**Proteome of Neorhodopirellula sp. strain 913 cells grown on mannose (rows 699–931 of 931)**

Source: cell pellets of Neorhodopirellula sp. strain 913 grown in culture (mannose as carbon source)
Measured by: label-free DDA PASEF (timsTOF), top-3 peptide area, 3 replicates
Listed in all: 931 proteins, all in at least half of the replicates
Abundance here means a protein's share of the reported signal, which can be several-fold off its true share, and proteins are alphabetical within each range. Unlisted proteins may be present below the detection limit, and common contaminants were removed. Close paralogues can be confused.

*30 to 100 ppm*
PPICCKHO_00009 hypothetical protein
PPICCKHO_00078 hypothetical protein
PPICCKHO_00138 hypothetical protein
PPICCKHO_00185 hypothetical protein
PPICCKHO_00224 Adaptive-response sensory-kinase SasA
PPICCKHO_00256 hypothetical protein
PPICCKHO_00300 putative type II secretion system protein HxcR
PPICCKHO_00306 Prolyl endopeptidase
PPICCKHO_00332 hypothetical protein
PPICCKHO_00333 hypothetical protein
PPICCKHO_00381 hypothetical protein
PPICCKHO_00426 hypothetical protein
PPICCKHO_00452 hypothetical protein
PPICCKHO_00462 Translation initiation factor IF-1
PPICCKHO_00533 4-hydroxy-tetrahydrodipicolinate reductase
PPICCKHO_00570 hypothetical protein
PPICCKHO_00599 putative protein
PPICCKHO_00612 hypothetical protein
PPICCKHO_00629 hypothetical protein
PPICCKHO_00632 hypothetical protein
PPICCKHO_00668 hypothetical protein
PPICCKHO_00694 Serine/threonine-protein kinase PknD
PPICCKHO_00735 hypothetical protein
PPICCKHO_01006 Thermostable carboxypeptidase 1
PPICCKHO_01052 hypothetical protein
PPICCKHO_01086 Beta-xylosidase
PPICCKHO_01158 hypothetical protein
PPICCKHO_01171 hypothetical protein
PPICCKHO_01298 hypothetical protein
PPICCKHO_01361 hypothetical protein
PPICCKHO_01362 hypothetical protein
PPICCKHO_01473 hypothetical protein
PPICCKHO_01522 Carbamoyl-phosphate synthase small chain
PPICCKHO_01524 hypothetical protein
PPICCKHO_01551 hypothetical protein
PPICCKHO_01560 D-alanine--D-alanyl carrier protein ligase
PPICCKHO_01600 Multidrug resistance protein MdtB
PPICCKHO_01765 hypothetical protein
PPICCKHO_01791 Polyphosphate:AMP phosphotransferase
PPICCKHO_01914 hypothetical protein
PPICCKHO_01927 Signal recognition particle protein
PPICCKHO_01977 hypothetical protein
PPICCKHO_01985 hypothetical protein
PPICCKHO_02020 Dissimilatory sulfite reductase
PPICCKHO_02055 hypothetical protein
PPICCKHO_02079 Acrylyl-CoA reductase AcuI
PPICCKHO_02125 hypothetical protein
PPICCKHO_02237 hypothetical protein
PPICCKHO_02246 hypothetical protein
PPICCKHO_02282 3-oxoacyl-[acyl-carrier-protein] synthase 3
PPICCKHO_02456 hypothetical protein
PPICCKHO_02465 hypothetical protein
PPICCKHO_02578 Translation initiation factor IF-3
PPICCKHO_02733 Zinc-type alcohol dehydrogenase-like protein
PPICCKHO_03005 hypothetical protein
PPICCKHO_03130 hypothetical protein
PPICCKHO_03173 Thiol-disulfide oxidoreductase ResA
PPICCKHO_03176 hypothetical protein
PPICCKHO_03298 hypothetical protein
PPICCKHO_03400 Serine/threonine-protein kinase PknD
PPICCKHO_03443 hypothetical protein
PPICCKHO_03668 hypothetical protein
PPICCKHO_03682 hypothetical protein
PPICCKHO_03792 hypothetical protein
PPICCKHO_03800 Rhomboid protease GlpG
PPICCKHO_03805 hypothetical protein
PPICCKHO_03828 1 4-alpha-glucan branching enzyme GlgB
PPICCKHO_03915 Tol-Pal system protein TolQ
PPICCKHO_03961 hypothetical protein
PPICCKHO_03982 Aminodeoxyfutalosine synthase
PPICCKHO_04115 Serine/threonine-protein kinase PknD
PPICCKHO_04142 hypothetical protein
PPICCKHO_04318 hypothetical protein
PPICCKHO_04321 hypothetical protein
PPICCKHO_04324 hypothetical protein
PPICCKHO_04431 hypothetical protein
PPICCKHO_04526 Nicotinate-nucleotide pyrophosphorylase [carboxylating]
PPICCKHO_04604 hypothetical protein
PPICCKHO_04703 hypothetical protein
PPICCKHO_04704 hypothetical protein
PPICCKHO_04719 hypothetical protein
PPICCKHO_04758 Phosphoenolpyruvate-protein phosphotransferase
PPICCKHO_04829 Isoleucine--tRNA ligase
PPICCKHO_04883 Peroxide stress resistance protein YaaA
PPICCKHO_04910 hypothetical protein
PPICCKHO_05042 hypothetical protein
PPICCKHO_05049 hypothetical protein
PPICCKHO_05057 hypothetical protein
PPICCKHO_05079 Efflux pump membrane transporter BepE
PPICCKHO_05113 Ribonuclease PH
PPICCKHO_05289 6 7-dimethyl-8-ribityllumazine synthase
PPICCKHO_05296 hypothetical protein
PPICCKHO_05355 UDP-glucose 4-epimerase
PPICCKHO_05380 hypothetical protein
PPICCKHO_05382 hypothetical protein
PPICCKHO_05435 Ribosomal RNA small subunit methyltransferase G
PPICCKHO_05575 Thymidylate synthase
PPICCKHO_05597 hypothetical protein
PPICCKHO_05649 hypothetical protein
PPICCKHO_05701 hypothetical protein
PPICCKHO_05734 Ribonuclease R
PPICCKHO_05767 2 3-bisphosphoglycerate-independent phosphoglycerate mutase
PPICCKHO_05773 hypothetical protein
PPICCKHO_05878 hypothetical protein
PPICCKHO_05893 hypothetical protein
PPICCKHO_05957 Bifunctional protein FolD protein
PPICCKHO_06040 hypothetical protein
PPICCKHO_06088 Glucose-6-phosphate 3-dehydrogenase
PPICCKHO_06101 Bifunctional purine biosynthesis protein PurH
PPICCKHO_06106 hypothetical protein

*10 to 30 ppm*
PPICCKHO_00025 hypothetical protein
PPICCKHO_00083 Methionine synthase
PPICCKHO_00085 Pyridoxine 5'-phosphate synthase
PPICCKHO_00092 Phosphoribosylformylglycinamidine cyclo-ligase
PPICCKHO_00158 2-alkyl-3-oxoalkanoate reductase
PPICCKHO_00227 hypothetical protein
PPICCKHO_00251 NAD(P)H-quinone oxidoreductase chain 4 1
PPICCKHO_00269 Chorismate mutase AroH
PPICCKHO_00279 Thiol:disulfide interchange protein DsbD
PPICCKHO_00297 hypothetical protein
PPICCKHO_00374 hypothetical protein
PPICCKHO_00469 hypothetical protein
PPICCKHO_00534 hypothetical protein
PPICCKHO_00633 hypothetical protein
PPICCKHO_00650 hypothetical protein
PPICCKHO_00858 hypothetical protein
PPICCKHO_00948 hypothetical protein
PPICCKHO_01034 hypothetical protein
PPICCKHO_01066 Serine/threonine-protein kinase PknD
PPICCKHO_01151 hypothetical protein
PPICCKHO_01264 hypothetical protein
PPICCKHO_01346 Fumarate reductase iron-sulfur subunit
PPICCKHO_01388 hypothetical protein
PPICCKHO_01463 hypothetical protein
PPICCKHO_01475 Aspartate-semialdehyde dehydrogenase 2
PPICCKHO_01538 hypothetical protein
PPICCKHO_01550 dTDP-3-amino-3 6-dideoxy-alpha-D-galactopyranose transaminase
PPICCKHO_01592 hypothetical protein
PPICCKHO_01751 Efflux pump membrane transporter BepE
PPICCKHO_01785 HTH-type transcriptional activator RhaR
PPICCKHO_01909 hypothetical protein
PPICCKHO_01963 Putative beta-glucuronidase
PPICCKHO_01975 L-threonine dehydratase biosynthetic IlvA
PPICCKHO_02002 hypothetical protein
PPICCKHO_02007 hypothetical protein
PPICCKHO_02026 hypothetical protein
PPICCKHO_02042 Inositol 2-dehydrogenase/D-chiro-inositol 3-dehydrogenase
PPICCKHO_02054 Vitamin B12 import ATP-binding protein BtuD
PPICCKHO_02081 hypothetical protein
PPICCKHO_02099 hypothetical protein
PPICCKHO_02302 hypothetical protein
PPICCKHO_02502 hypothetical protein
PPICCKHO_02545 hypothetical protein
PPICCKHO_02571 Amylosucrase
PPICCKHO_02801 Thiol-disulfide oxidoreductase ResA
PPICCKHO_02928 hypothetical protein
PPICCKHO_02966 Sensor histidine kinase RcsC
PPICCKHO_03037 N-acetyl-alpha-D-glucosaminyl L-malate deacetylase 1
PPICCKHO_03256 Cardiolipin synthase A
PPICCKHO_03319 Type 3 secretion system secretin
PPICCKHO_03349 HTH-type transcriptional activator RhaS
PPICCKHO_03448 Chemotaxis protein methyltransferase 1
PPICCKHO_03462 hypothetical protein
PPICCKHO_03500 hypothetical protein
PPICCKHO_03520 Serine/threonine-protein kinase PknD
PPICCKHO_03656 dTDP-3-amino-3 4 6-trideoxy-alpha-D-glucose transaminase
PPICCKHO_03681 hypothetical protein
PPICCKHO_03683 hypothetical protein
PPICCKHO_03717 dTDP-3 4-didehydro-2 6-dideoxy-alpha-D-glucose 3-reductase
PPICCKHO_03757 H(+)/Cl(-) exchange transporter ClcA
PPICCKHO_03758 Na(+)/H(+) antiporter NhaD
PPICCKHO_03833 hypothetical protein
PPICCKHO_04065 Homoserine dehydrogenase
PPICCKHO_04258 hypothetical protein
PPICCKHO_04312 hypothetical protein
PPICCKHO_04313 hypothetical protein
PPICCKHO_04316 hypothetical protein
PPICCKHO_04394 Cobalt-zinc-cadmium resistance protein CzcA
PPICCKHO_04408 hypothetical protein
PPICCKHO_04473 hypothetical protein
PPICCKHO_04620 Type II secretion system protein F
PPICCKHO_04710 hypothetical protein
PPICCKHO_04839 CDP-paratose 2-epimerase
PPICCKHO_04890 3-oxoacyl-[acyl-carrier-protein] synthase 2
PPICCKHO_04948 DNA gyrase subunit B
PPICCKHO_04959 hypothetical protein
PPICCKHO_04996 hypothetical protein
PPICCKHO_05076 hypothetical protein
PPICCKHO_05116 hypothetical protein
PPICCKHO_05145 Ribose-phosphate pyrophosphokinase
PPICCKHO_05162 hypothetical protein
PPICCKHO_05191 ABC transporter ATP-binding protein uup
PPICCKHO_05215 LL-diaminopimelate aminotransferase
PPICCKHO_05237 Macrolide export protein MacA
PPICCKHO_05333 hypothetical protein
PPICCKHO_05384 hypothetical protein
PPICCKHO_05453 hypothetical protein
PPICCKHO_05469 Periplasmic serine endoprotease DegP
PPICCKHO_05547 hypothetical protein
PPICCKHO_05568 hypothetical protein
PPICCKHO_05609 hypothetical protein
PPICCKHO_05653 DEAD-box ATP-dependent RNA helicase CshA
PPICCKHO_05675 hypothetical protein
PPICCKHO_05684 Beta-barrel assembly-enhancing protease
PPICCKHO_05748 hypothetical protein
PPICCKHO_05754 Ribonuclease
PPICCKHO_05816 hypothetical protein
PPICCKHO_05884 Thiol-disulfide oxidoreductase ResA
PPICCKHO_05956 hypothetical protein
PPICCKHO_05994 Deoxyhypusine synthase-like protein
PPICCKHO_06007 Beta-galactosidase BoGH2A
PPICCKHO_06057 Adenine deaminase
PPICCKHO_06089 hypothetical protein
PPICCKHO_06094 hypothetical protein

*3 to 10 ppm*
PPICCKHO_00609 hypothetical protein
PPICCKHO_00640 hypothetical protein
PPICCKHO_01106 Multidrug resistance protein MdtB
PPICCKHO_01415 DNA polymerase III subunit alpha
PPICCKHO_01679 hypothetical protein
PPICCKHO_02056 hypothetical protein
PPICCKHO_02496 hypothetical protein
PPICCKHO_02765 Fumarate hydratase class I anaerobic
PPICCKHO_02926 hypothetical protein
PPICCKHO_03383 hypothetical protein
PPICCKHO_03442 hypothetical protein
PPICCKHO_03852 hypothetical protein
PPICCKHO_04215 hypothetical protein
PPICCKHO_04359 hypothetical protein
PPICCKHO_04503 hypothetical protein
PPICCKHO_04667 Cobalt/magnesium transport protein CorA
PPICCKHO_05403 hypothetical protein
PPICCKHO_05681 hypothetical protein
PPICCKHO_05721 Magnesium transporter MgtE